Prolyl carboxypeptidase like protein, putative, expressed (LOC_Os10g36780), Oryza sativa

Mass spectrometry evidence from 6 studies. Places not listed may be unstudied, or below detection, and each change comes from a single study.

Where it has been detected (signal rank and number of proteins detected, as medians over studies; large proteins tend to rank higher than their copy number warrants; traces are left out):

leaf (Oryza sativa with Magnaporthe oryzae); #320 of 2300 (1 study)
anther; #400 of 1700 (1 study)
leaf; #940 of 6800 (4 studies, 550 to 3200)
seed; #1900 of 6000 (1 study)
shoot (Oryza sativa with Rhizoctonia solani); #2400 of 4300 (1 study)
shoot; #2600 of 4300 (1 study)

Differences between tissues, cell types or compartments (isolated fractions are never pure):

seed vs leaf, in Oryza sativa: 2x lower (n=3)